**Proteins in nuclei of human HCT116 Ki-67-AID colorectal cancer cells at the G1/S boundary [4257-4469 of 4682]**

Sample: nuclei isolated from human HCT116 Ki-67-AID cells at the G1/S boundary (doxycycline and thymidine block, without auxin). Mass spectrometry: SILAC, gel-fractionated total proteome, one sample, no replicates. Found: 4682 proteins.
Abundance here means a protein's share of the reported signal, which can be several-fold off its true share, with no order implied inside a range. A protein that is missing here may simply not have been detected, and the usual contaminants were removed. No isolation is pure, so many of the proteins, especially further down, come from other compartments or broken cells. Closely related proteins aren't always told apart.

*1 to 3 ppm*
AHNAK2 (Protein AHNAK2): usual location: nucleus; AKR1B1 (Aldo-keto reductase family 1 member B1): usual location: cytoplasm; APH1A (Gamma-secretase subunit APH-1A): usual location: endoplasmic reticulum and Golgi; ARB2A (Cotranscriptional regulator ARB2A): usual location: nucleus and cytoplasm; ARL2BP (ADP-ribosylation factor-like protein 2-binding protein): usual location: cytoplasm and mitochondrion; ARMT1 (Damage-control phosphatase ARMT1); ARRB2 (Beta-arrestin-2): usual location: cytoplasm and nucleus; ATP6V1F (V-type proton ATPase subunit F): usual location: cytoplasmic vesicle and secretory vesicle; BABAM2 (BRISC and BRCA1-A complex member 2): usual location: cytoplasm and nucleus; BLVRA (Biliverdin reductase A): usual location: cytoplasm and cytosol; BOD1L1 (Biorientation of chromosomes in cell division protein 1-like 1): usual location: chromosome; BRD7 (Bromodomain-containing protein 7): usual location: nucleus and chromosome; BRPF3 (Bromodomain and PHD finger-containing protein 3): usual location: nucleus; BTF3L4 (Transcription factor BTF3 homolog 4); C1orf43 (Protein C1orf43): usual location: membrane and Golgi; C2CD2 (C2 domain-containing protein 2): usual location: membrane; CASP3 (Caspase-3): usual location: cytoplasm; CCDC28A (Coiled-coil domain-containing protein 28A); CCDC43 (Coiled-coil domain-containing protein 43); CCS (Copper chaperone for superoxide dismutase): usual location: cytoplasm; CD99 (CD99 antigen): usual location: membrane; CERCAM (Inactive glycosyltransferase 25 family member 3): usual location: endoplasmic reticulum; CERT1 (Ceramide transfer protein): usual location: cytoplasm and Golgi; CHCHD4 (Mitochondrial intermembrane space import and assembly protein 40): usual location: mitochondrion; CHMP3 (Charged multivesicular body protein 3): usual location: cytoplasm and cytosol; CHUK (Inhibitor of nuclear factor kappa-B kinase subunit alpha): usual location: cytoplasm and nucleus.
CLCC1 (Chloride channel CLIC-like protein 1): usual location: endoplasmic reticulum; COA3 (Cytochrome c oxidase assembly factor 3 homolog, mitochondrial): usual location: mitochondrion; COX10 (Protoheme IX farnesyltransferase, mitochondrial): usual location: mitochondrion; CRYBG1 (Beta/gamma crystallin domain-containing protein 1); CTNNAL1 (Alpha-catulin): usual location: cytoplasm and cytoskeleton; CYB561 (Transmembrane ascorbate-dependent reductase CYB561): usual location: cytoplasmic vesicle and secretory vesicle; DBI (Acyl-CoA-binding protein): usual location: endoplasmic reticulum and Golgi; DCAF7 (DDB1- and CUL4-associated factor 7): usual location: cytoplasm and nucleus; DCTN3 (Dynactin subunit 3): usual location: cytoplasm and cytoskeleton; DHPS (Deoxyhypusine synthase); DIP2A (Disco-interacting protein 2 homolog A): usual location: cell membrane and mitochondrion; DNAAF5 (Dynein axonemal assembly factor 5): usual location: cytoplasm and dynein axonemal particle; DNAJB14 (DnaJ homolog subfamily B member 14): usual location: endoplasmic reticulum and nucleus; DUSP14 (Dual specificity protein phosphatase 14); EGFL7 (Epidermal growth factor-like protein 7): usual location: secreted and extracellular space; EIF2B4 (Translation initiation factor eIF2B subunit delta): usual location: cytoplasm and cytosol; ELF1 (ETS-related transcription factor Elf-1): usual location: nucleus; EMC4 (ER membrane protein complex subunit 4): usual location: endoplasmic reticulum; EML4 (Echinoderm microtubule-associated protein-like 4): usual location: cytoplasm and cytoskeleton; ENSA (Alpha-endosulfine): usual location: cytoplasm; FADS3 (Fatty acid desaturase 3): usual location: endoplasmic reticulum; FAM241B (Protein FAM241B): usual location: membrane; FAM8A1 (Protein FAM8A1): usual location: membrane; FBXL6 (F-box/LRR-repeat protein 6); FITM2 (Acyl-coenzyme A diphosphatase FITM2): usual location: endoplasmic reticulum; FKBP5 (Peptidyl-prolyl cis-trans isomerase FKBP5): usual location: cytoplasm and nucleus.
FN1 (Fibronectin): usual location: secreted and extracellular space; FRRS1 (Ferric-chelate reductase 1): usual location: membrane; GAMT (Guanidinoacetate N-methyltransferase); GATC (Glutamyl-tRNA(Gln) amidotransferase subunit C, mitochondrial): usual location: mitochondrion; GMFB/GMFG (Glia maturation factor beta); GOLGA4 (Golgin subfamily A member 4): usual location: cytoplasm and Golgi; GRAMD2B (GRAM domain-containing protein 2B); GRK2 (Beta-adrenergic receptor kinase 1): usual location: cytoplasm and cell membrane; GSKIP (GSK3B-interacting protein): usual location: cytoplasm and nucleus; GTF2F1 (General transcription factor IIF subunit 1): usual location: nucleus; HAUS6 (HAUS augmin-like complex subunit 6): usual location: cytoplasm and cytoskeleton; HDAC3 (Histone deacetylase 3): usual location: nucleus and chromosome; HDHD2 (Haloacid dehalogenase-like hydrolase domain-containing protein 2); HEATR3 (HEAT repeat-containing protein 3); HEATR5A (HEAT repeat-containing protein 5A); HERC4 (Probable E3 ubiquitin-protein ligase HERC4): usual location: cytoplasm and cytosol; HERC5 (E3 ISG15--protein ligase HERC5): usual location: cytoplasm and perinuclear region; HLA-E (HLA class I histocompatibility antigen, alpha chain E): usual location: cell membrane and Golgi; HMG20B (SWI/SNF-related matrix-associated actin-dependent regulator of chromatin subfamily E member 1-related): usual location: nucleus and chromosome; IPO8 (Importin-8): usual location: cytoplasm and nucleus; KDM5B (Lysine-specific demethylase 5B): usual location: nucleus; KIAA1217 (Sickle tail protein homolog): usual location: cytoplasm and cytoskeleton; KIF21A (Kinesin-like protein KIF21A): usual location: cytoplasm and cytoskeleton; KNOP1 (Lysine-rich nucleolar protein 1): usual location: nucleus and nucleolus; KRR1 (KRR1 small subunit processome component homolog): usual location: nucleus and nucleolus; L1CAM (Neural cell adhesion molecule L1): usual location: cell membrane and cell projection.
LARP4B (La-related protein 4B): usual location: cytoplasm and cytosol; LCP1 (Plastin-2): usual location: cytoplasm and cytoskeleton; LGALSL (Galectin-related protein); LZTS2 (Leucine zipper putative tumor suppressor 2): usual location: cytoplasm and cytoskeleton; MADD (MAP kinase-activating death domain protein): usual location: cell membrane and cytoplasm; MAP2K1 (Dual specificity mitogen-activated protein kinase kinase 1): usual location: cytoplasm and cytoskeleton; MARCKS (Myristoylated alanine-rich C-kinase substrate): usual location: cell membrane and cytoplasm; MARCKSL1 (MARCKS-related protein): usual location: cytoplasm and cytoskeleton; MARK2 (Serine/threonine-protein kinase MARK2): usual location: cell membrane and cytoplasm; MARVELD3 (MARVEL domain-containing protein 3): usual location: membrane and cell junction; MAX (Protein max): usual location: nucleus and cell projection; MED11 (Mediator of RNA polymerase II transcription subunit 11): usual location: nucleus; MED25 (Mediator of RNA polymerase II transcription subunit 25): usual location: nucleus; MED29 (Mediator of RNA polymerase II transcription subunit 29): usual location: nucleus; MFSD6 (Major facilitator superfamily domain-containing protein 6): usual location: membrane; MIS12 (Protein MIS12 homolog): usual location: chromosome and centromere; MLX (Max-like protein X): usual location: cytoplasm and nucleus; MMP15 (Matrix metalloproteinase-15): usual location: membrane; MND1 (Meiotic nuclear division protein 1 homolog): usual location: nucleus; MRC2 (C-type mannose receptor 2): usual location: membrane; MRPL51 (Large ribosomal subunit protein mL51): usual location: mitochondrion; MRPS33 (Small ribosomal subunit protein mS33): usual location: mitochondrion; MVK (Mevalonate kinase): usual location: cytoplasm and peroxisome; MXRA7 (Matrix-remodeling-associated protein 7): usual location: membrane; MYORG (Myogenesis-regulating glycosidase): usual location: nucleus and endoplasmic reticulum; NBEAL1 (Neurobeachin-like protein 1).
NCAPH2 (Condensin-2 complex subunit H2): usual location: nucleus and chromosome; NCS1 (Neuronal calcium sensor 1): usual location: Golgi and postsynaptic density; NDUFS6 (NADH dehydrogenase [ubiquinone] iron-sulfur protein 6, mitochondrial): usual location: mitochondrion; NOTCH1 (Neurogenic locus notch homolog protein 1): usual location: cell membrane and late endosome membrane; PAIP2 (Polyadenylate-binding protein-interacting protein 2): usual location: cytoplasm; PALM (Paralemmin-1): usual location: cell membrane and cell projection; PANX1 (Pannexin-1): usual location: cell membrane and endoplasmic reticulum; PARD6B (Partitioning defective 6 homolog beta): usual location: cytoplasm and cell membrane; PARP16 (Protein mono-ADP-ribosyltransferase PARP16): usual location: endoplasmic reticulum; PEAK1 (Inactive tyrosine-protein kinase PEAK1): usual location: cytoplasm and cytoskeleton; PIP4P1 (Type 1 phosphatidylinositol 4,5-bisphosphate 4-phosphatase): usual location: late endosome membrane and lysosome; PIP4P2 (Type 2 phosphatidylinositol 4,5-bisphosphate 4-phosphatase): usual location: late endosome membrane and lysosome; PIP5K1A (Phosphatidylinositol 4-phosphate 5-kinase type-1 alpha): usual location: cell membrane and cytoplasm; PITPNM1 (Membrane-associated phosphatidylinositol transfer protein 1): usual location: cytoplasm and Golgi; PKD2 (Polycystin-2): usual location: cell projection and cilium membrane; PLD1 (Phospholipase D1): usual location: cytoplasm and perinuclear region; PLEKHG3 (Pleckstrin homology domain-containing family G member 3): usual location: cytoplasm and cytoskeleton; PLGRKT (Plasminogen receptor (KT)): usual location: cell membrane; PLOD2 (Procollagen-lysine,2-oxoglutarate 5-dioxygenase 2): usual location: rough endoplasmic reticulum membrane; POLR1H (DNA-directed RNA polymerase I subunit RPA12): usual location: nucleus and nucleolus; PPME1 (Protein phosphatase methylesterase 1); PPP1R13L (RelA-associated inhibitor): usual location: cytoplasm and nucleus; PPP1R9A (Neurabin-1): usual location: cytoplasm and cytoskeleton; PRDM10 (PR domain zinc finger protein 10): usual location: nucleus; PRKAG1 (5'-AMP-activated protein kinase subunit gamma-1); QSOX1 (Sulfhydryl oxidase 1): usual location: Golgi and secreted.
RABGGTB (Geranylgeranyl transferase type-2 subunit beta); RAD18 (E3 ubiquitin-protein ligase RAD18): usual location: nucleus and cytoplasm; RAMAC (RNA guanine-N7 methyltransferase activating subunit): usual location: nucleus; RBBP6 (E3 ubiquitin-protein ligase RBBP6): usual location: nucleus and nucleolus; RBM27 (RNA-binding protein 27): usual location: cytoplasm and nucleus; RBMX2 (RNA-binding motif protein, X-linked 2): usual location: nucleus; REEP3 (Receptor expression-enhancing protein 3): usual location: endoplasmic reticulum; RIC1 (Guanine nucleotide exchange factor subunit RIC1): usual location: cytoplasm and cytosol; RNASEH2C (Ribonuclease H2 subunit C): usual location: nucleus; RPL37A (Large ribosomal subunit protein eL43): usual location: cytoplasm; RPL38 (Large ribosomal subunit protein eL38): usual location: cytoplasm; RPP38 (Ribonuclease P protein subunit p38): usual location: nucleus and nucleolus; RUFY1 (RUN and FYVE domain-containing protein 1): usual location: early endosome membrane; SELENOF (Selenoprotein F): usual location: endoplasmic reticulum; SELENOH (Selenoprotein H); SEZ6L2 (Seizure 6-like protein 2): usual location: cell membrane and endoplasmic reticulum; SHC1 (SHC-transforming protein 1): usual location: cytoplasm and cell junction; SIPA1L2 (Signal-induced proliferation-associated 1-like protein 2); SIRT7 (NAD-dependent protein deacetylase sirtuin-7): usual location: nucleus and nucleolus; SKI (Ski oncogene): usual location: nucleus; SLC23A2 (Solute carrier family 23 member 2): usual location: cell membrane; SLC25A35 (Solute carrier family 25 member 35): usual location: mitochondrion; SLC2A6 (Solute carrier family 2, facilitated glucose transporter member 6): usual location: lysosome; SLC35A1 (CMP-sialic acid transporter): usual location: Golgi; SLC35C1 (GDP-fucose transporter 1): usual location: Golgi; SLC35D1 (Nucleotide sugar transporter SLC35D1): usual location: endoplasmic reticulum.
SLC38A9 (Neutral amino acid transporter 9): usual location: lysosome and late endosome membrane; SLC41A3 (Solute carrier family 41 member 3): usual location: mitochondrion; SNX13 (Sorting nexin-13): usual location: early endosome membrane; SNX19 (Sorting nexin-19): usual location: early endosome membrane and cytoplasmic vesicle membrane; SP1 (Transcription factor Sp1): usual location: nucleus and cytoplasm; SPAG9 (C-Jun-amino-terminal kinase-interacting protein 4): usual location: cytoplasm and perinuclear region; SPIN1 (Spindlin-1): usual location: nucleus and nucleolus; SPNS1 (Protein spinster homolog 1): usual location: lysosome and mitochondrion; SQLE (Squalene monooxygenase): usual location: microsome membrane and endoplasmic reticulum; SRI (Sorcin): usual location: cytoplasm and sarcoplasmic reticulum membrane; SRP9 (Signal recognition particle 9 kDa protein): usual location: cytoplasm; STAT2 (Signal transducer and activator of transcription 2): usual location: cytoplasm and nucleus; STAU2 (Double-stranded RNA-binding protein Staufen homolog 2): usual location: cytoplasm and nucleus; STOM (Stomatin): usual location: cell membrane and cytoplasm; STRN4 (Striatin-4): usual location: cytoplasm; STUB1 (E3 ubiquitin-protein ligase CHIP): usual location: cytoplasm and nucleus; SUGP1 (SURP and G-patch domain-containing protein 1): usual location: nucleus; SYNJ2 (Synaptojanin-2): usual location: cytoplasm and cell membrane; TAF10 (Transcription initiation factor TFIID subunit 10): usual location: nucleus; TAF5L (TAF5-like RNA polymerase II p300/CBP-associated factor-associated factor 65 kDa subunit 5L): usual location: nucleus; TAPT1 (Transmembrane anterior posterior transformation protein 1 homolog): usual location: cytoplasm and cytoskeleton; TBC1D8 (TBC1 domain family member 8); TCAF1 (TRPM8 channel-associated factor 1): usual location: cell membrane; TCF20 (Transcription factor 20): usual location: nucleus; TEP1 (Telomerase protein component 1): usual location: nucleus and chromosome; TFDP2/TFDP1 (Transcription factor Dp-2): usual location: nucleus.
TFG (Protein TFG): usual location: endoplasmic reticulum; THADA (tRNA (32-2'-O)-methyltransferase regulator THADA); TMCC3 (Transmembrane and coiled-coil domain protein 3): usual location: endoplasmic reticulum; TMEM62 (Transmembrane protein 62): usual location: membrane; TMTC2 (Protein O-mannosyl-transferase TMTC2): usual location: membrane and endoplasmic reticulum; TP53I11 (Tumor protein p53-inducible protein 11): usual location: membrane; TPRKB (EKC/KEOPS complex subunit TPRKB): usual location: cytoplasm and cytosol; TRAPPC8 (Trafficking protein particle complex subunit 8): usual location: Golgi; TRIP4 (Activating signal cointegrator 1): usual location: nucleus and cytoplasm; TSPAN15 (Tetraspanin-15): usual location: cell membrane and late endosome membrane; TTF2 (Transcription termination factor 2): usual location: cytoplasm and nucleus; UBE2J1 (Ubiquitin-conjugating enzyme E2 J1): usual location: endoplasmic reticulum; UBR3 (E3 ubiquitin-protein ligase UBR3): usual location: membrane; VAMP4 (Vesicle-associated membrane protein 4): usual location: Golgi; VAMP8 (Vesicle-associated membrane protein 8): usual location: lysosome and early endosome membrane; VPS8 (Vacuolar protein sorting-associated protein 8 homolog): usual location: early endosome; WASHC3 (WASH complex subunit 3): usual location: early endosome; WDFY3 (WD repeat and FYVE domain-containing protein 3): usual location: nucleus and cytoplasm; WDR20 (WD repeat-containing protein 20): usual location: cytoplasm and nucleus; YIPF5 (Protein YIPF5): usual location: endoplasmic reticulum and Golgi; ZC3H4 (Zinc finger CCCH domain-containing protein 4): usual location: chromosome; ZDHHC4 (Palmitoyltransferase ZDHHC4): usual location: endoplasmic reticulum and Golgi; ZFAND1 (AN1-type zinc finger protein 1): usual location: cytoplasm and stress granule; ZFC3H1 (Zinc finger C3H1 domain-containing protein): usual location: nucleus; ZFYVE16 (Zinc finger FYVE domain-containing protein 16): usual location: cytoplasm and early endosome membrane; ZNF106 (Zinc finger protein 106): usual location: nucleus and nucleolus.
ZNF316 (Zinc finger protein 316): usual location: nucleus; ZNF618 (Zinc finger protein 618): usual location: nucleus and chromosome; ZNF768 (Zinc finger protein 768): usual location: nucleus and chromosome; ZNF800 (Zinc finger protein 800): usual location: nucleus; ZRANB2 (Zinc finger Ran-binding domain-containing protein 2): usual location: nucleus.